## XYLT1 (Xylosyltransferase 1) in Homo sapiens [Q86Y38]

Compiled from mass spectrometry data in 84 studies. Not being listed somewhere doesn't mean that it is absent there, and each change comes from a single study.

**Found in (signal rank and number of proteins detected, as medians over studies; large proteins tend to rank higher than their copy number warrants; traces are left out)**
NP/inner annulus fibrosus	#80 of 990 (1 study)
inner annulus fibrosus	#83 of 970 (1 study)
nucleus pulposus	#85 of 830 (1 study)
outer annulus fibrosus	#180 of 1500 (1 study)
urine	#500 of 1700 (6 studies, 160 to 860)
vitreous humor	#340 of 640 (1 study)
A549-ACE2 cells (Homo sapiens with Severe acute respiratory syndrome-related coronavirus)	#1100 of 4800 (1 study)
aqueous humor	#520 of 1100 (3 studies, 320 to 770)
A549-ACE2 cells (Homo sapiens with Severe acute respiratory syndrome coronavirus 2)	#1100 of 4800 (1 study)
cerebrospinal fluid	#630 of 1000 (11 studies, middle half 510 to 690)
WM239A cells	#1800 of 7200 (1 study)
tear fluid	#1200 of 2700 (4 studies, 630 to 1900)
foreskin fibroblasts	#2100 of 7200 (1 study)
TEX cells	#2700 of 6800 (1 study)
fibroblasts (Homo sapiens with Murine respirovirus)	#3000 of 7300 (1 study)
midbrain organoids	#2800 of 6300 (1 study)
KMS-34 cells	#2600 of 4700 (1 study)
PLB-985 cells	#3000 of 5900 (1 study)
pancreatic tumor	#3600 of 8200 (2 studies, 3400 to 3700)
fibroblasts	#3400 of 7000 (2 studies, 2900 to 3900)
HL-60 cells	#3100 of 5700 (1 study)
A549-ACE2 cells	#2800 of 4300 (1 study)
cerebral organoids	#3400 of 6100 (1 study)
SK-N-SH cells (Homo sapiens with Severe acute respiratory syndrome coronavirus 2)	#3000 of 4600 (1 study)
embryoid bodies	#3100 of 4700 (1 study)
D283 Med cells	#4400 of 9600 (1 study)
choroid plexus organoids	#3600 of 6300 (1 study)
SEM cells	#4200 of 8100 (1 study)
MV4-11 cells	#3700 of 6000 (1 study)
iPSC-derived endothelial cells	#4100 of 6700 (1 study)
NB4 cells	#3900 of 6000 (1 study)
ML-2 cells	#3900 of 5800 (1 study)
IMR-90 cells	#4500 of 7500 (1 study)
KG-1 cells	#4100 of 6000 (1 study)
HFFF-TERT fibroblasts (Homo sapiens with human cytomegalovirus)	#4500 of 7300 (1 study)
induced pluripotent stem cells	#4900 of 8400 (2 studies, 4500 to 5300)
articular chondrocytes	#4600 of 7200 (1 study)
SH-SY5Y cells	#5200 of 8400 (1 study)
1BR3-hTERT cells	#5100 of 7400 (1 study)
Mast97 cells	#5700 of 8700 (1 study)
OPM-2 cells	#5700 of 8100 (1 study)
NCI-H929 cells	#5800 of 8500 (1 study)
Merkel cell carcinoma xenograft tumor (Homo sapiens with Mus musculus)	#6700 of 11000 (1 study)
kidney tubular epithelial cells	#6400 of 9200 (1 study)

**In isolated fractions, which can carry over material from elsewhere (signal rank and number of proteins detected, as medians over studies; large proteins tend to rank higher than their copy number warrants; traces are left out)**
mesenchymal stem cells, culture medium	#130 of 950 (1 study)
osteochondral explant culture medium, culture medium	#88 of 450 (1 study)
articular cartilage explants, culture medium	#110 of 460 (1 study)
pancreatic stellate cells, culture medium	#180 of 1100 (1 study)
stem cells from human exfoliated deciduous teeth, culture medium	#330 of 2100 (1 study)
ASC52telo cells, extracellular vesicles	#440 of 3700 (1 study)
RL95-2 cells, extracellular vesicles	#320 of 1400 (1 study)
bone marrow mesenchymal stromal cells, culture medium	#400 of 1900 (1 study)
dental pulp stem cells, culture medium	#480 of 2300 (1 study)
cerebrospinal fluid, bead-enriched fraction	#390 of 1500 (1 study)
WI-26 fibroblasts, culture medium	#500 of 2000 (1 study)
keratinocytes, culture medium	#470 of 1600 (1 study)
mesenchymal stromal cells, extracellular vesicles	#560 of 2200 (1 study)
glioblastoma cells, culture medium	#600 of 2300 (1 study)

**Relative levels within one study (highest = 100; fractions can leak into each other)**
foreskin fibroblasts 100, induced pluripotent stem cells 21, embryoid bodies 16
NCI-H1437 cells culture medium 100

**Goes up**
adrenocortical tumour vs normal adrenal tissue [adrenal gland tissue from children]: 1.9-fold (n=32)
adipogenic differentiation (14 days) vs undifferentiated [human bone marrow-derived mesenchymal stromal cells expanded in culture]: quantified only in Adipocytes (n=5)
MG132 (from 2 h after infection) vs no MG132, in vaccinia virus infection at 12 h [human HFFF-TERT fibroblasts]: 1.4-fold (n=3)
TGF-β for 48 h (samples labelled tgfb_1ug) vs untreated [primary human kidney proximal tubular epithelial cells (hTECs) expanded in culture]: 1.5-fold (n=3)
TGF-β for 48 h (samples labelled tgfb_2ug) vs untreated [primary human kidney proximal tubular epithelial cells (hTECs) expanded in culture]: 1.5-fold (n=3)
large cell neuroendocrine carcinoma vs adenocarcinoma [early-stage non-small cell lung cancer tumours]: 1.4-fold (n=10)
TGF-β1 vs untreated [conditioned medium of human LX-2 hepatic stellate cell line]: 3-fold (n=4)
ONECUT2 induction with doxycycline vs uninduced [human NCI-H510 small cell lung cancer cells with doxycycline-inducible ONECUT2]: 3.2-fold (n=4)
100 nM carfilzomib (4 h) vs DMSO [human OPM2 multiple myeloma cells]: 1.6-fold (n=3)
IL-1β priming vs unprimed [conditioned medium of placenta-derived mesenchymal stromal cells from human donors]: 2.1-fold (n=3)
rosiglitazone vs DMSO (8 days) [in vitro differentiated human SGBS adipocytes]: 1.8-fold (n=3)
10 µM TBBPA vs DMSO (8 days) [in vitro differentiated human SGBS adipocytes]: 2-fold (n=4)
10 µM TBBPS vs DMSO (8 days) [in vitro differentiated human SGBS adipocytes]: 1.5-fold (n=4)
10 µM TCBPA vs DMSO (8 days) [in vitro differentiated human SGBS adipocytes]: 3.4-fold (n=4)
retinoic acid in 10% FBS for 6 days vs undifferentiated [human SH-SY5Y neuroblastoma cells]: 6-fold (n=3)
retinoic acid in 3% FBS for 6 days vs undifferentiated [human SH-SY5Y neuroblastoma cells]: 7.5-fold (n=3)

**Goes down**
about 26 weeks vs about 20 weeks of gestation [albumin-depleted amniotic fluid from pregnant women]: 1.5-fold (n=7)
inflammatory cytokines (TNF-alpha, IL-6, sIL-6R) vs untreated [culture medium of human articular cartilage explants]: 3.6-fold (n=3, technical repeats)
LYN knockout vs wild type [secreted proteins in serum-free conditioned medium of human HS-5 bone marrow stromal cells]: quantified only in LYN WT (n=3)
replicative senescent vs proliferative, both ATP-supplemented [NP-40-insoluble fraction of human IMR90 lung fibroblasts]: 1.5-fold (n=4)
Inflachromene (5 days) vs untreated [proliferative early-passage human IMR90 lung fibroblasts]: 2.1-fold (n=3)
DMAG-17 (3 days) vs untreated [proliferative early-passage human IMR90 lung fibroblasts]: 2.9-fold (n=3)
serum starvation (0.01% FBS, 1 day) vs complete medium [proliferative early-passage human IMR90 lung fibroblasts]: 2.6-fold (n=3)
induced hepatocytes vs iPSCs, both control [induced hepatocytes differentiated from human iPSCs in culture vs human induced pluripotent stem cells]: quantified only in iPSC control (n=5)
day 60 vs day 40 [intact dorsal forebrain-enriched telencephalic organoids grown from human H9 embryonic stem cells]: 1.4-fold (n=3)
MVA infection (12 h) vs mock-infected (12 h) [PMA-differentiated human THP-1 macrophages]: 1.7-fold (n=2)
MVA infection with cytosine arabinoside (12 h) vs mock-infected (12 h) [PMA-differentiated human THP-1 macrophages]: 1.9-fold (n=2)
heat-inactivated MVA (12 h) vs mock-infected (12 h) [PMA-differentiated human THP-1 macrophages]: 1.5-fold (n=2)
TBXT-inhibiting DARPin D4 vs control DARPin E3_5, both with non-targeting sgRNA [human UM-Chor1 chordoma cells expressing Cas9]: quantified only in control (n=3)
TBXT-inhibiting DARPin D4 vs control DARPin E3_5, both with IGFBP3 knockout [human UM-Chor1 chordoma cells expressing Cas9]: quantified only in IGFBP3 KO (n=3)
CKD stage 3 vs healthy controls [urine of adult people]: 2.4-fold (n=6)
CKD stage 5 vs healthy controls [urine of adult people]: 5.7-fold (n=6)

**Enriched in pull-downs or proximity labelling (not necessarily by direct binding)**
StcE E447D pull-down vs unenriched lysate [StcE E447D mucin pull-downs from human SK-BR-3 breast cancer cell lysate vs human SK-BR-3 breast cancer cell lysate]: 140-fold (n=3)

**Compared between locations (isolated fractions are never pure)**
extracellular vesicles vs input CSF [Homo sapiens cerebrospinal fluid]: 2.1-fold higher (n=2, technical repeats)
fibroblasts vs iPSCs [Homo sapiens]: 3.9-fold higher (n=3)
nuclear vs cytoplasmic fraction, mock-infected [Homo sapiens foreskin fibroblasts]: 2.6-fold higher (n=3)